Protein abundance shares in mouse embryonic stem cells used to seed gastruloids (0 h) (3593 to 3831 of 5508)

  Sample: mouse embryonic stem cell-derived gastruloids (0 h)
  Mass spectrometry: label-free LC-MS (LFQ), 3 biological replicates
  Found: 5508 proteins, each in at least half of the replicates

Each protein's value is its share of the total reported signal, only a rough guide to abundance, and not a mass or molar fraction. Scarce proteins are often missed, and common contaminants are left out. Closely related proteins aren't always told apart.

Pgs1 (CDP-diacylglycerol--glycerol-3-phosphate 3-phosphatidyltransferase, mitochondrial): 16 ppm; Kdm2a (Lysine-specific demethylase 2A): 16 ppm; Decr1 (2,4-dienoyl-CoA reductase [(3E)-enoyl-CoA-producing], mitochondrial): 16 ppm; Srpk2 (SRSF protein kinase 2): 16 ppm; Ldb1 (LIM domain-binding protein 1): 16 ppm; Shq1 (Protein SHQ1 homolog): 16 ppm; Knstrn (Small kinetochore-associated protein): 16 ppm; Rnf113a2 (Ring finger protein 113A2): 16 ppm; Use1 (Vesicle transport protein USE1): 16 ppm; Abl2 (Tyrosine-protein kinase ABL2): 16 ppm; Ldah (Lipid droplet-associated hydrolase): 16 ppm; Gpn3 (GPN-loop GTPase 3): 16 ppm.
Fbxw8 (F-box/WD repeat-containing protein 8): 16 ppm; Klc3 (Kinesin light chain 3): 16 ppm; Dcun1d1 (DCN1-like protein 1): 16 ppm; Exoc5 (Exocyst complex component 5): 16 ppm; Rbbp9 (Serine hydrolase RBBP9): 16 ppm; Cdk5 (Cyclin-dependent kinase 5): 16 ppm; Usp16 (Ubiquitin carboxyl-terminal hydrolase 16): 16 ppm; Lrp1 (Prolow-density lipoprotein receptor-related protein 1): 16 ppm; Pclaf (PCNA-associated factor): 16 ppm; Cnot8 (CCR4-NOT transcription complex subunit 8): 16 ppm; Sfswap (Splicing factor, suppressor of white-apricot homolog): 16 ppm; Dhtkd1 (2-oxoadipate dehydrogenase complex component E1): 16 ppm.
Sos1 (Son of sevenless homolog 1): 16 ppm; Spcs1 (Signal peptidase complex subunit 1): 16 ppm, found in 2 of 3; Hdhd2 (Haloacid dehalogenase-like hydrolase domain-containing protein 2): 16 ppm; Myo10 (Unconventional myosin-X): 16 ppm; Srsf4 (Serine/arginine-rich splicing factor 4): 16 ppm; Scamp2 (Secretory carrier-associated membrane protein 2): 16 ppm; Galnt1 (Polypeptide N-acetylgalactosaminyltransferase 1): 16 ppm; Lcp1 (Plastin-2): 16 ppm; Nubp1 (Cytosolic Fe-S cluster assembly factor NUBP1): 16 ppm; Mrps24 (Small ribosomal subunit protein uS3m): 16 ppm; Ambra1 (Activating molecule in BECN1-regulated autophagy protein 1): 16 ppm; Spart (Spartin): 16 ppm.
Atm (Serine-protein kinase ATM): 15 ppm; Sigmar1 (Sigma non-opioid intracellular receptor 1): 15 ppm, found in 2 of 3; Qprt (Nicotinate-nucleotide pyrophosphorylase [carboxylating]): 15 ppm; Birc5 (Baculoviral IAP repeat-containing protein 5): 15 ppm; Fkbp15 (FK506-binding protein 15): 15 ppm; Sec24d (SEC24 homolog D, COPII coat complex component): 15 ppm; Ccna2 (Cyclin-A2): 15 ppm; Hdhd5 (Haloacid dehalogenase-like hydrolase domain-containing 5): 15 ppm; Snip1 (Smad nuclear-interacting protein 1): 15 ppm; Alg2 (Alpha-1,3/1,6-mannosyltransferase ALG2): 15 ppm; Ccnb2 (G2/mitotic-specific cyclin-B2): 15 ppm; Tp53 (Cellular tumor antigen p53): 15 ppm.
Dtd2 (D-aminoacyl-tRNA deacylase 2): 15 ppm; Asf1a (Histone chaperone ASF1A): 15 ppm; Atg2b (Autophagy-related protein 2 homolog B): 15 ppm; Rcn3 (Reticulocalbin-3): 15 ppm; Mff (Mitochondrial fission factor): 15 ppm; Prorsd1 (Prolyl-tRNA synthetase associated domain-containing protein 1): 15 ppm; Fam76b (Protein FAM76B): 15 ppm; Fundc2 (FUN14 domain-containing protein 2): 15 ppm; Pcgf6 (Polycomb group RING finger protein 6): 15 ppm; Ss18 (Protein SSXT): 15 ppm; Ranbp17 (Ran-binding protein 17): 15 ppm; Ndufb1 (NADH dehydrogenase [ubiquinone] 1 beta subcomplex subunit 1): 15 ppm.
Cds2 (Phosphatidate cytidylyltransferase 2): 15 ppm; L2hgdh (L-2-hydroxyglutarate dehydrogenase, mitochondrial): 15 ppm; Mtmr3 (Phosphatidylinositol-3,5-bisphosphate 3-phosphatase MTMR3): 15 ppm; Vps45 (Vacuolar protein sorting-associated protein 45): 15 ppm; Dmd (Dystrophin): 15 ppm; Kif3a (Kinesin-like protein KIF3A): 15 ppm; Gusb (Beta-glucuronidase): 15 ppm; Unk (RING finger protein unkempt homolog): 15 ppm; Sparc (SPARC): 15 ppm; Tapbp (Tapasin): 15 ppm; Oxnad1 (Oxidoreductase NAD-binding domain-containing protein 1): 15 ppm; S2bpcox16 (Cytochrome c oxidase assembly protein COX16 homolog, mitochondrial): 15 ppm.
Tsen54 (tRNA-splicing endonuclease subunit Sen54): 15 ppm; Rrp8 (Ribosomal RNA-processing protein 8): 15 ppm; Mrpl32 (Large ribosomal subunit protein bL32m): 15 ppm; Slc12a2 (Solute carrier family 12 member 2): 15 ppm; Gga1 (ADP-ribosylation factor-binding protein GGA1): 15 ppm; Dhdh (Trans-1,2-dihydrobenzene-1,2-diol dehydrogenase): 15 ppm; Inpp5d (Phosphatidylinositol 3,4,5-trisphosphate 5-phosphatase 1): 15 ppm, found in 2 of 3; Kti12 (Protein KTI12 homolog): 15 ppm; Tmem63b (Mechanosensitive cation channel TMEM63B): 15 ppm; Tmem97 (Sigma intracellular receptor 2): 15 ppm; Abhd4 ((Lyso)-N-acylphosphatidylethanolamine lipase): 15 ppm; Ccdc85c (Coiled-coil domain-containing protein 85C): 15 ppm.
Ube2h (Ubiquitin-conjugating enzyme E2 H): 15 ppm; Dhrs13 (Dehydrogenase/reductase SDR family member 13): 15 ppm; Mrpl17 (Large ribosomal subunit protein bL17m): 15 ppm; Stx3 (Syntaxin-3): 15 ppm; Arpc5l (Actin-related protein 2/3 complex subunit 5-like protein): 15 ppm, found in 2 of 3; Kbtbd8 (Kelch repeat and BTB domain-containing protein 8): 15 ppm; Cyb5r1 (NADH-cytochrome b5 reductase 1): 15 ppm; Ercc3 (General transcription and DNA repair factor IIH helicase/translocase subunit XPB): 15 ppm; Cdca5 (Sororin): 15 ppm; Etnk1 (Ethanolamine kinase 1): 15 ppm; Ncapg2 (Condensin-2 complex subunit G2): 15 ppm; Haus4 (HAUS augmin-like complex subunit 4): 15 ppm.
Mrps21 (Small ribosomal subunit protein bS21m): 15 ppm, found in 2 of 3; Mrpl30 (Large ribosomal subunit protein uL30m): 15 ppm; Ndufb5 (NADH dehydrogenase [ubiquinone] 1 beta subcomplex subunit 5, mitochondrial): 15 ppm; Vrk2 (Serine/threonine-protein kinase VRK2): 15 ppm; Atg5 (Autophagy protein 5): 15 ppm; Gltp (Glycolipid transfer protein): 14 ppm; Chuk (Inhibitor of nuclear factor kappa-B kinase subunit alpha): 14 ppm; Mettl1 (tRNA (guanine-N(7)-)-methyltransferase): 14 ppm; Msmo1 (Methylsterol monooxygenase 1): 14 ppm; Slc7a6os (Probable RNA polymerase II nuclear localization protein SLC7A6OS): 14 ppm; Rap2b (Ras-related protein Rap-2b): 14 ppm; Trub1 (Pseudouridylate synthase TRUB1): 14 ppm.
Arl6ip5 (PRA1 family protein 3): 14 ppm; Jade3 (Protein Jade-3): 14 ppm; Ppp1r14b (Protein phosphatase 1 regulatory subunit 14B): 14 ppm; Taf5 (Transcription initiation factor TFIID subunit 5): 14 ppm; Rpp38 (Ribonuclease P protein subunit p38): 14 ppm; Rnf7 (RING-box protein 2): 14 ppm; Ifi35 (Interferon-induced 35 kDa protein homolog): 14 ppm; Atxn3 (Ataxin-3): 14 ppm; Ppp6r1 (Serine/threonine-protein phosphatase 6 regulatory subunit 1): 14 ppm; Ndufa11 (NADH dehydrogenase [ubiquinone] 1 alpha subcomplex subunit 11): 14 ppm; Zyg11b (Protein zyg-11 homolog B): 14 ppm; Atr (Serine/threonine-protein kinase ATR): 14 ppm.
Max (Protein max): 14 ppm, found in 2 of 3; Atpaf2 (ATP synthase mitochondrial F1 complex assembly factor 2): 14 ppm; Nde1 (Nuclear distribution protein nudE homolog 1): 14 ppm; Lgalsl (Galectin-related protein): 14 ppm; Pik3c2a (Phosphatidylinositol 4-phosphate 3-kinase C2 domain-containing subunit alpha): 14 ppm; Gmds (GDP-mannose 4,6 dehydratase): 14 ppm; Znf830 (Zinc finger protein 830): 14 ppm; Mrpl20 (Large ribosomal subunit protein bL20m): 14 ppm; Irf2bp2 (Interferon regulatory factor 2-binding protein 2): 14 ppm; Ncor2 (Nuclear receptor corepressor 2): 14 ppm; Dph5 (Diphthine methyl ester synthase): 14 ppm; Uap1 (UDP-N-acetylhexosamine pyrophosphorylase): 14 ppm.
Tp53bp2 (Apoptosis-stimulating of p53 protein 2): 14 ppm; Sap30 (Histone deacetylase complex subunit SAP30): 14 ppm; Washc1 (WASH complex subunit 1): 14 ppm; Magt1 (Dolichyl-diphosphooligosaccharide--protein glycosyltransferase subunit MAGT1): 14 ppm; Abitram (Protein Abitram): 14 ppm; Pls1 (Plastin-1): 14 ppm; Atg16l1 (Autophagy-related protein 16-1): 14 ppm; Casc3 (Protein CASC3): 14 ppm; Itpk1 (Inositol-tetrakisphosphate 1-kinase): 14 ppm; Dhx40 (Probable ATP-dependent RNA helicase DHX40): 14 ppm; Sdhd (Succinate dehydrogenase [ubiquinone] cytochrome b small subunit, mitochondrial): 14 ppm; Myo9b (Unconventional myosin-IXb): 14 ppm.
Rnf126 (E3 ubiquitin-protein ligase RNF126): 14 ppm; Ascc2 (Activating signal cointegrator 1 complex subunit 2): 14 ppm; Ccdc88a (Girdin): 14 ppm; Cep43 (Centrosomal protein 43): 14 ppm; Ovca2 (Esterase OVCA2): 14 ppm; Golph3 (Golgi phosphoprotein 3): 14 ppm; Ppp1r21 (Protein phosphatase 1 regulatory subunit 21): 14 ppm; Gng12 (Guanine nucleotide-binding protein G(I)/G(S)/G(O) subunit gamma-12): 14 ppm; Parp14 (Protein mono-ADP-ribosyltransferase PARP14): 14 ppm; Strn (Striatin): 14 ppm; N4bp2 (NEDD4-binding protein 2-like 2): 14 ppm; Lias (Lipoyl synthase, mitochondrial): 14 ppm.
Tdrd3 (Tudor domain-containing protein 3): 14 ppm; Mfsd10 (Major facilitator superfamily domain-containing protein 10): 14 ppm; Prpf39 (Pre-mRNA-processing factor 39): 14 ppm; Agap1 (Arf-GAP with GTPase, ANK repeat and PH domain-containing protein 1): 14 ppm; E2f4 (Transcription factor E2F4): 14 ppm; Tram1 (Translocating chain-associated membrane protein 1): 14 ppm; Vrk3 (Serine/threonine-protein kinase VRK3): 14 ppm; Abcb10 (ATP-binding cassette sub-family B member 10, mitochondrial): 14 ppm; Hdac3 (Histone deacetylase 3): 14 ppm; Cxadr (Coxsackievirus and adenovirus receptor homolog): 14 ppm; Hddc2 (5'-deoxynucleotidase HDDC2): 14 ppm; Mtnd1 (NADH-ubiquinone oxidoreductase chain 1): 14 ppm.
Ncapd3 (Condensin-2 complex subunit D3): 14 ppm; Tle4 (Transducin-like enhancer protein 4): 14 ppm; Slc1a4 (Neutral amino acid transporter A): 14 ppm; Gabpb1 (GA-binding protein subunit beta-1): 14 ppm; Parl (Presenilin-associated rhomboid-like protein, mitochondrial): 14 ppm; Hebp1 (Heme-binding protein 1): 14 ppm; Mrpl48 (Large ribosomal subunit protein mL48): 14 ppm; Cnot11 (CCR4-NOT transcription complex subunit 11): 14 ppm; Pcf11 (Pre-mRNA cleavage complex 2 protein Pcf11): 14 ppm; Tcf25 (Ribosome quality control complex subunit TCF25): 14 ppm; Mavs (Mitochondrial antiviral-signaling protein): 14 ppm; Gap43 (Neuromodulin): 14 ppm.
Exoc8 (Exocyst complex component 8): 14 ppm; Smarca1 (SWI/SNF-related matrix-associated actin-dependent regulator of chromatin subfamily A member 1): 14 ppm; Mrpl53 (Large ribosomal subunit protein mL53): 14 ppm; F11r (Junctional adhesion molecule A): 14 ppm; Pex5 (Peroxisomal targeting signal 1 receptor): 14 ppm; Vamp7 (Vesicle-associated membrane protein 7): 14 ppm; Surf1 (Surfeit locus protein 1): 14 ppm; Sec14l1 (SEC14-like protein 1): 14 ppm; Natd1 (Protein NATD1): 14 ppm; Prkrip1 (PRKR-interacting protein 1): 14 ppm; Adar (Double-stranded RNA-specific adenosine deaminase): 14 ppm; Dym (Dymeclin): 14 ppm.
Cog2 (Conserved oligomeric Golgi complex subunit 2): 13 ppm; Sqle (Squalene monooxygenase): 13 ppm; Rnaseh2c (Ribonuclease H2 subunit C): 13 ppm; Rcn2 (Reticulocalbin-2): 13 ppm; Prxl2a (Peroxiredoxin-like 2A): 13 ppm; Ubac2 (Ubiquitin-associated domain-containing protein 2): 13 ppm; Mgme1 (Mitochondrial genome maintenance exonuclease 1): 13 ppm; Spast (Spastin): 13 ppm; Pacs1 (Phosphofurin acidic cluster sorting protein 1): 13 ppm; Mien1 (Migration and invasion enhancer 1): 13 ppm; Nefl (Neurofilament light polypeptide): 13 ppm; Tmed5 (Transmembrane emp24 domain-containing protein 5): 13 ppm.
Nkrf (NF-kappa-B-repressing factor): 13 ppm; Aftph (Aftiphilin): 13 ppm; Fam107b (Protein FAM107B): 13 ppm; Qrsl1 (Glutamyl-tRNA(Gln) amidotransferase subunit A, mitochondrial): 13 ppm; Suds3 (Sin3 histone deacetylase corepressor complex component SDS3): 13 ppm; Lin28b (Protein lin-28 homolog B): 13 ppm; Cep192 (Centrosomal protein 192): 13 ppm; Mocs3 (Adenylyltransferase and sulfurtransferase MOCS3): 13 ppm; Mms22l (Protein MMS22-like): 13 ppm; Anxa8 (Annexin A8): 13 ppm; Abracl (Costars family protein ABRACL): 13 ppm, found in 2 of 3; Ndufb3 (NADH dehydrogenase [ubiquinone] 1 beta subcomplex subunit 3): 13 ppm, found in 2 of 3.
Osbpl1a (Oxysterol-binding protein-related protein 1): 13 ppm; Fam3c (Protein FAM3C): 13 ppm; Timm10 (Mitochondrial import inner membrane translocase subunit Tim10): 13 ppm; Pea15 (Astrocytic phosphoprotein PEA-15): 13 ppm; Dennd4c (DENN domain-containing protein 4C): 13 ppm; Rbms2 (RNA-binding motif, single-stranded-interacting protein 2): 13 ppm; Smn1 (Survival motor neuron protein): 13 ppm; Trappc4 (Trafficking protein particle complex subunit 4): 13 ppm; Prrc1 (Protein PRRC1): 13 ppm; Etfdh (Electron transfer flavoprotein-ubiquinone oxidoreductase, mitochondrial): 13 ppm; Nceh1 (Neutral cholesterol ester hydrolase 1): 13 ppm; Mastl (Serine/threonine-protein kinase greatwall): 13 ppm.
Ube2e2 (Ubiquitin-conjugating enzyme E2 E2): 13 ppm; Hars2 (Histidine--tRNA ligase, mitochondrial): 13 ppm; Tubgcp4 (Gamma-tubulin complex component 4): 13 ppm; Phf23 (PHD finger protein 23): 13 ppm; Mtnd4 (NADH-ubiquinone oxidoreductase chain 4): 13 ppm; Chmp7 (Charged multivesicular body protein 7): 13 ppm; Ptpn13 (Tyrosine-protein phosphatase non-receptor type 13): 13 ppm; Swi5 (DNA repair protein SWI5 homolog): 13 ppm; Acsf3 (Malonate--CoA ligase ACSF3, mitochondrial): 13 ppm; Polr1f (DNA-directed RNA polymerase I subunit RPA43): 13 ppm; Mrpl23 (Large ribosomal subunit protein uL23m): 13 ppm.